**RPE – Ribulose-phosphate 3-epimerase in Homo sapiens (entries 1 to 271 of 542)**

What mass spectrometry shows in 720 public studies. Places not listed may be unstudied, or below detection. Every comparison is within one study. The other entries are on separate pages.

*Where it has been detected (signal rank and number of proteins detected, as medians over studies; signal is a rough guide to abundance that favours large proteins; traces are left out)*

- skull bone marrow — #320 of 4300 (1 study)
- OV81.2 cells — #450 of 7200 (1 study)
- blood — #310 of 3400 (1 study)
- pelvis bone marrow — #400 of 5500 (1 study)
- VL-17A cells — #470 of 6100 (1 study)
- skin organoid epidermis — #550 of 7100 (1 study)
- vertebra bone marrow — #510 of 5400 (1 study)
- endometrium — #580 of 4000 (1 study)
- OE33 cells — #570 of 3700 (1 study)
- telencephalic organoids — #860 of 5900 (1 study)
- HEK293T cells (Homo sapiens with Severe acute respiratory syndrome coronavirus 2) — #810 of 5200 (1 study)
- medulla oblongata — #630 of 2900 (1 study)
- intervertebral disc — #450 of 1400 (1 study)
- lung endothelial cells — #1100 of 8500 (1 study)
- saliva — #340 of 740 (3 studies, 270 to 410)
- aortic endothelial cells — #1100 of 8600 (1 study)
- choroid plexus organoids — #990 of 6300 (1 study)
- BeWo b30 cells — #800 of 4000 (1 study)
- SCaBER cells — #940 of 5400 (1 study)
- QBI-293 cells — #1100 of 7000 (1 study)
- COR-L24 cells — #1200 of 8500 (1 study)
- NCI-H2030 cells — #1000 of 5600 (2 studies, 980 to 1000)
- kidney endothelial cells — #1200 of 8500 (1 study)
- pancreatic islets — #1100 of 6900 (1 study)
- MD55A3 cells — #1200 of 7700 (1 study)
- cardiac endothelial cells — #1300 of 8400 (1 study)
- brain endothelial cells — #1300 of 8500 (1 study)
- dental pulp stem cells — #920 of 4400 (1 study)
- liver endothelial cells — #1300 of 8400 (1 study)
- articular chondrocytes — #1200 of 7200 (1 study)
- blood outgrowth endothelial cells — #1300 of 8300 (1 study)
- kidney organoids — #860 of 3500 (1 study)
- prostate cancer cells — #1400 of 9600 (1 study)
- lymphoma cell lines — #1400 of 9100 (1 study)
- exocrine pancreas — #1200 of 6700 (1 study)
- endothelial colony forming cells — #1400 of 8300 (1 study)
- HPAC cells — #1200 of 6100 (1 study)
- Panc-1 cells — #1300 of 6200 (6 studies, 810 to 2800)
- colon goblet cells — #1400 of 6800 (1 study)
- A549-ACE2 cells (Homo sapiens with Severe acute respiratory syndrome coronavirus 2) — #1200 of 5400 (2 studies, 1100 to 1400)
- colorectal adenoma — #1300 of 6300 (2 studies, 580 to 2100)
- platelets — #990 of 3300 (2 studies, 350 to 1600)
- BT-474 cells — #1500 of 8000 (2 studies, 670 to 2400)
- HMEC-1 cells — #1000 of 3300 (1 study)
- jejunal enteroids — #1400 of 6700 (1 study)
- thrombus — #850 of 2300 (1 study)
- microglia — #1500 of 7200 (1 study)
- colorectal cancer organoids — #1400 of 6200 (3 studies, 1300 to 4200)
- QH cells — #1100 of 3500 (1 study)
- A549-ACE2 cells (Homo sapiens with Severe acute respiratory syndrome-related coronavirus) — #1400 of 5700 (1 study)
- skeletal muscle myotubes — #1100 of 3600 (1 study)
- HGEK-16 gingival keratinocytes (Homo sapiens with Aggregatibacter aphrophilus) — #1100 of 3300 (1 study)
- gingival crevicular fluid — #550 of 880 (1 study)
- A549-ACE2 cells — #1400 of 5400 (2 studies, 1200 to 1500)
- OV231 cells — #1600 of 7200 (1 study)
- iPSC-derived midbrain dopaminergic neurons — #1600 of 6800 (2 studies, 1400 to 1800)
- HGEK-16 gingival keratinocytes (Homo sapiens with Aggregatibacter actinomycetemcomitans) — #1100 of 3300 (1 study)
- neural progenitor cells — #1500 of 5700 (5 studies, 1400 to 3300)
- synovial fibroblasts — #1500 of 6000 (1 study)
- SK-MEL-2 cells — #1600 of 6600 (1 study)
- PANC-1 and stellate cell co-culture — #910 of 2200 (1 study)
- Mono-Mac-6 cells — #1500 of 6000 (1 study)
- NCI-H23 cells — #1500 of 6100 (2 studies, 1200 to 1900)
- pancreatic cancer cell lines — #1200 of 3500 (1 study)
- colon organoids — #1400 of 4800 (2 studies, 980 to 1700)
- red blood cells — #600 of 930 (1 study)
- thyroid — #930 of 2200 (1 study)
- HGEK-16 gingival keratinocytes — #1100 of 3100 (1 study)
- ACH-3P cells — #1000 of 2600 (1 study)
- Huh7 xenograft tumor (Homo sapiens with Mus musculus) — #1300 of 4400 (1 study)
- Ewing sarcoma cells — #1700 of 7300 (1 study)
- anterior lens capsule — #1500 of 5500 (1 study)
- soleus muscle — #1600 of 5800 (1 study)
- meninges — #1000 of 2400 (1 study)
- SaOS-2 cells — #1700 of 7000 (1 study)
- frontal cortex — #1300 of 3900 (2 studies)
- OVCAR-3 cells — #1900 of 8700 (2 studies, 1500 to 2400)
- MOLM-13 cells — #1400 of 4800 (4 studies, 680 to 2200)
- AGS cells — #1500 of 5300 (3 studies, 1400 to 1800)
- HGEK-16 gingival keratinocytes (Homo sapiens with Aggregatibacter aphrophilus with Aggregatibacter actinomycetemcomitans) — #1200 of 3300 (1 study)
- mature monocyte-derived dendritic cells — #1300 of 3800 (1 study)
- OCI-AML2 cells — #1600 of 6100 (1 study)
- AMO-1 cells — #1500 of 5300 (1 study)
- OPM-2 cells — #1900 of 8100 (1 study)
- SK-BR-3 cells — #1600 of 5600 (3 studies, 570 to 3800)
- leukemic stem/progenitor cells — #1900 of 7800 (1 study)
- hepatic progenitor cells — #1300 of 3400 (1 study)
- HCA2 fibroblasts — #960 of 2000 (1 study)
- motor cortex — #1200 of 3000 (1 study)
- THP-1 macrophages — #1600 of 5500 (7 studies, 350 to 4800)
- A2780 cells — #1900 of 7600 (2 studies, 1700 to 2100)
- hTERT RPE-1 cells — #1900 of 7100 (3 studies, 1200 to 2500)
- NB4 cells — #1500 of 4900 (2 studies, 1200 to 1900)
- femoral artery — #1300 of 3600 (1 study)
- mobilized peripheral blood CD34+ cells — #2000 of 8300 (1 study)
- temporal lobe — #1400 of 3800 (1 study)
- MKL-1 cells (Homo sapiens with Merkel cell polyomavirus) — #1400 of 3900 (1 study)
- double-positive cells — #1700 of 5800 (1 study)
- anus — #1100 of 2600 (1 study)
- parietal cortex — #1400 of 3700 (1 study)
- monocyte-derived mature dendritic cells — #1400 of 3900 (1 study)
- PC-3 cells — #1800 of 6600 (8 studies, middle half 900 to 2600)
- EOL-1 cells — #1700 of 5900 (1 study)
- THP-1 cells — #1700 of 5500 (14 studies, middle half 1200 to 1900)
- H1299 cells — #1900 of 7300 (3 studies, 960 to 3000)
- 22Rv1 cells — #1700 of 5600 (6 studies, 460 to 5100)
- HT-29 cells — #2100 of 8300 (4 studies, 1500 to 2700)
- Ramos cells — #1700 of 5500 (4 studies, 910 to 4500)
- bone marrow mesenchymal stromal cells — #1800 of 5800 (1 study)
- skull — #1300 of 3300 (1 study)
- MM6 cells — #1800 of 5900 (1 study)
- H441 cells — #2000 of 7700 (2 studies, 1700 to 2400)
- H4 cells — #1700 of 5100 (1 study)
- SK-OV-3 cells — #1200 of 2400 (2 studies, 540 to 1800)
- placenta — #1200 of 2500 (1 study)
- BT40 cells — #1600 of 4600 (1 study)
- DLD-1 cells — #1900 of 6400 (4 studies, 1700 to 2300)
- Jurkat cells — #1800 of 6000 (12 studies, middle half 1400 to 2700)
- seminal vesicle — #1000 of 1800 (1 study)
- hESC-derived organoids — #2000 of 7200 (1 study)
- appendix — #1100 of 2000 (1 study)
- MelJuSo cells — #2000 of 6700 (1 study)
- carotid atherosclerotic plaque — #1600 of 4400 (1 study)
- ovarian tumor — #2200 of 8100 (2 studies, 1200 to 3200)
- neurons — #1800 of 5800 (1 study)
- RD cells — #2100 of 7700 (2 studies, 1600 to 2700)
- LGG275 astrocytoma cells — #1800 of 5300 (1 study)
- pelvis — #1800 of 5400 (1 study)
- Panc 10.05 cells — #1800 of 5500 (1 study)
- monocyte-derived macrophages — #1900 of 5700 (6 studies, 920 to 2700)
- HEK293T cells — #1900 of 5700 (34 studies, middle half 1500 to 2500)
- jejunal mucosa — #2000 of 6400 (1 study)
- umbilical vein endothelial cells — #1900 of 5600 (4 studies, 1400 to 2800)
- intervertebral disc (Homo sapiens with Mycobacterium tuberculosis) — #930 of 1400 (1 study)
- B-ALL cells — #1100 of 1800 (1 study)
- iPSC-derived cardiomyocyte differentiation culture — #1600 of 4400 (1 study)
- luminal progenitor cells — #1900 of 5800 (1 study)
- keratinocytes — #1600 of 4100 (4 studies, 1400 to 2200)
- bone marrow mesenchymal progenitor cells — #1500 of 3500 (1 study)
- HUVEC — #2300 of 8500 (3 studies, 1400 to 2800)
- CD34+ hematopoietic stem/progenitor cells — #2100 of 7000 (1 study)
- NT2-D1 cells — #1700 of 4800 (1 study)
- SIG-M5 cells — #1900 of 5800 (1 study)
- ovary — #1500 of 3600 (2 studies, 1100 to 2000)
- rectal cancer — #1600 of 4000 (1 study)
- 143B cells — #1700 of 4500 (1 study)
- iPSC-derived cardiomyocytes — #2100 of 6500 (3 studies, 540 to 3800)
- occipital cortex — #1600 of 3800 (1 study)
- HEL92.1.7 cells — #2000 of 5800 (1 study)
- bone marrow leukemic blasts — #1200 of 2200 (1 study)
- U-87 MG cells — #2200 of 7400 (3 studies, 880 to 3800)
- brown adipocytes — #1400 of 3100 (1 study)
- myoblasts (Homo sapiens with Zika virus) — #1500 of 3300 (1 study)
- U2OS cells — #2200 of 7000 (10 studies, middle half 1700 to 2900)
- stem cell-derived islets — #1800 of 4700 (1 study)
- DAOY cells — #2000 of 5900 (2 studies, 1400 to 2600)
- NCI-H1650 cells — #1500 of 3300 (1 study)
- blood neutrophils — #1700 of 4000 (6 studies, 500 to 2900)
- urinary bladder — #1800 of 4600 (1 study)
- mesenchymal stem cells — #2100 of 6300 (3 studies, 1700 to 2600)
- dermal microvascular endothelial cells — #2200 of 6700 (2 studies, 1500 to 2900)
- MO3.13 cells — #1500 of 3200 (1 study)
- LP-1 cells — #2400 of 8100 (1 study)
- colorectal tumor — #1900 of 4700 (4 studies, 1700 to 2400)
- BEAS-2B cells — #1900 of 5100 (2 studies, 1100 to 2800)
- OCI-AML3 cells — #1900 of 5100 (2 studies)
- H4 neuroglioma cells — #1600 of 3500 (1 study)
- HL-60 cells — #1900 of 4800 (4 studies, 540 to 3100)
- myoblasts — #1600 of 3400 (1 study)
- H9 embryonic stem cells — #1800 of 4600 (1 study)
- MCF7 cells — #2100 of 5900 (13 studies, middle half 1600 to 2800)
- THP-1 cells (Homo sapiens with Semliki Forest virus) — #1900 of 4900 (1 study)
- BJ-5ta cells — #2200 of 6400 (1 study)
- A549 cells (Homo sapiens with Severe acute respiratory syndrome coronavirus 2) — #1800 of 4500 (3 studies, 1600 to 3700)
- N/TERT keratinocytes — #1900 of 4700 (1 study)
- thyroid gland — #1800 of 4100 (2 studies, 1200 to 2400)
- cultured adipocytes — #2100 of 6000 (1 study)
- PL-21 cells — #2100 of 5700 (1 study)
- lung microvascular endothelial cells — #1900 of 4600 (1 study)
- induced pluripotent stem cells — #2400 of 7800 (12 studies, middle half 1800 to 3300)
- HepG2 cells — #2400 of 7200 (15 studies, middle half 2000 to 3400)
- Huh7 cells — #2400 of 7700 (6 studies, 1700 to 5400)
- meibomian gland carcinoma cells — #1700 of 3800 (1 study)
- AsPC-1 cells — #2000 of 5300 (2 studies, 1200 to 2900)
- KG-1a cells — #2200 of 6000 (1 study)
- iPSC-derived midbrain progenitor cells — #2300 of 6700 (1 study)
- iPSC-derived macrophages — #1700 of 3700 (3 studies, 1300 to 2000)
- mature monocyte-derived dendritic cells (Homo sapiens with human herpesvirus 1) — #1700 of 3800 (1 study)
- BxPC-3 cells — #1600 of 3400 (2 studies)
- MV4-11 cells — #2200 of 6000 (3 studies, 1500 to 2800)
- HepaRG cells — #1300 of 2200 (2 studies, 1000 to 1700)
- HaCaT cells — #2400 of 7100 (4 studies, 1400 to 3400)
- HEK293 cells — #2400 of 6900 (28 studies, middle half 1600 to 3300)
- coronary artery endothelial cells — #2000 of 4700 (3 studies, 1500 to 2100)
- T24 cells — #2500 of 7700 (2 studies, 1800 to 3200)
- A549 cells (Homo sapiens with Influenza A virus) — #2400 of 7100 (4 studies, 2200 to 5600)
- mature monocyte-derived dendritic cells (Homo sapiens with human herpesvirus 2) — #1800 of 3800 (1 study)
- Merkel cell carcinoma xenograft tumor (Homo sapiens with Mus musculus) — #3000 of 11000 (1 study)
- PeTa cells — #1700 of 3700 (1 study)
- DU145 cells — #2200 of 6000 (1 study)
- cerebral organoids — #2500 of 7200 (4 studies, 1300 to 3500)
- intestinal epithelial cell monolayers — #2200 of 5500 (1 study)
- bronchial epithelial cells — #2200 of 5500 (1 study)
- astrocytes — #1700 of 3200 (2 studies)
- SK-MEL-28 cells — #2500 of 7000 (2 studies, 2100 to 2800)
- kidney — #2400 of 6400 (1 study)
- T47D cells — #1800 of 3600 (3 studies, 1100 to 1900)
- glioblastoma cells — #2400 of 6800 (4 studies, 2000 to 3800)
- bronchial epithelial cells (Homo sapiens with Severe acute respiratory syndrome coronavirus 2) — #2200 of 5400 (1 study)
- SW1990 cells — #2500 of 7000 (1 study)
- CHLA-266 cells — #1600 of 2700 (1 study)
- JSQ-3 cells — #1700 of 3300 (1 study)
- AML blasts — #2300 of 5800 (2 studies, 2200 to 2300)
- pluripotent stem cells — #2200 of 5600 (1 study)
- RCC4 cells — #2400 of 6300 (1 study)
- HUVEC-CS cells — #2300 of 5900 (1 study)
- bronchial epithelial cells (Homo sapiens with Severe acute respiratory syndrome-related coronavirus) — #2200 of 5400 (1 study)
- low-grade serous ovarian carcinoma cell lines — #2200 of 5500 (1 study)
- Caco-2 cells (Homo sapiens with Severe acute respiratory syndrome coronavirus 2) — #2100 of 4900 (3 studies, 1800 to 3800)
- macrophages — #1900 of 3900 (1 study)
- SW1463 cells — #2800 of 8600 (1 study)
- colon mucosa — #1700 of 3100 (2 studies, 1600 to 1800)
- AML cells — #2200 of 5400 (2 studies, 1500 to 2900)
- white matter — #2200 of 5200 (2 studies, 970 to 3400)
- neuroblastoma cells — #1900 of 3800 (1 study)
- lung — #2400 of 5900 (4 studies, 1700 to 4300)
- intestinal organoid monolayers (Homo sapiens with microbial community) — #2500 of 6300 (1 study)
- A549 cells — #2600 of 6900 (20 studies, middle half 2000 to 3300)
- SK-MEL-239 cells — #2100 of 4700 (1 study)
- stem cell-derived cerebral organoids — #2300 of 5600 (1 study)
- PEO1 cells — #2500 of 6300 (1 study)
- circulating osteoprogenitor cells — #1700 of 2900 (1 study)
- SW480 cells — #2800 of 7900 (5 studies, 1100 to 3700)
- LS1034 cells — #2800 of 7900 (1 study)
- OCI-Ly1 cells — #2800 of 7900 (1 study)
- A549 cells (Homo sapiens with Influenza B virus) — #2300 of 5300 (1 study)
- dermal fibroblasts — #2200 of 5000 (5 studies, 1200 to 2300)
- SET-2 cells — #2400 of 5900 (1 study)
- WM239A cells — #2700 of 7200 (1 study)
- RPE1 cells — #1900 of 3800 (4 studies, 1300 to 3200)
- jejunal enterocytes — #2500 of 6200 (1 study)
- U937 cells — #2400 of 5800 (5 studies, 2100 to 4600)
- A375 cells — #2500 of 6200 (6 studies, 1500 to 4700)
- HCT116 cells — #2400 of 5700 (22 studies, middle half 2000 to 3400)
- THP-1 cells (Homo sapiens with Mycobacterium marinum) — #1800 of 3100 (1 study)
- HMy2.C1R cells — #2800 of 7700 (1 study)
- MCF10A cells — #2600 of 6800 (6 studies, 1800 to 3900)
- MCF7-TR cells — #1800 of 3100 (1 study)
- liver — #2200 of 4900 (12 studies, middle half 1800 to 3000)
- CD8+ T cells — #1700 of 2900 (1 study)
- PLB-985 cells — #2500 of 5900 (1 study)
- ReN-derived astrocytes — #1600 of 2300 (1 study)
- organotypic epidermis — #2600 of 6700 (1 study)
- K562 cells — #2700 of 6900 (16 studies, middle half 2300 to 3300)
- coronary artery smooth muscle cells — #2000 of 3800 (1 study)
- patient-derived glioblastoma cells — #2100 of 4100 (1 study)
- brain microvascular endothelial cells — #2300 of 4900 (5 studies, 2100 to 2600)
- HK-2 cells — #2200 of 4600 (2 studies, 1700 to 2700)
- cervical squamous cell carcinoma cells — #2600 of 6300 (1 study)
- SK-N-SH cells (Homo sapiens with Severe acute respiratory syndrome coronavirus 2) — #2200 of 4600 (1 study)
- monocyte-derived mature dendritic cells (Homo sapiens with Human alphaherpesvirus 1) — #2100 of 3900 (1 study)
- monocyte-derived mature dendritic cells (Homo sapiens with Human alphaherpesvirus 2) — #2100 of 3900 (1 study)
- HAP1 cells — #2600 of 6400 (7 studies, 1300 to 3600)
- melanoma — #2800 of 7400 (2 studies, 1200 to 4500)
- VCaP cells — #2600 of 6300 (2 studies, 1500 to 3800)
- SKOV3-IP1 cells — #2600 of 6300 (1 study)
- WaGa cells (Homo sapiens with Merkel cell polyomavirus) — #2200 of 4200 (1 study)
- LPS141 cells — #2700 of 6600 (1 study)
- Calu-3 cells (Homo sapiens with Severe acute respiratory syndrome coronavirus 2) — #2900 of 7400 (3 studies, 1400 to 4000)
- MM.1S cells — #2700 of 6400 (6 studies, 1500 to 4000)
- pancreatic tumor — #3100 of 8200 (2 studies, 1100 to 5000)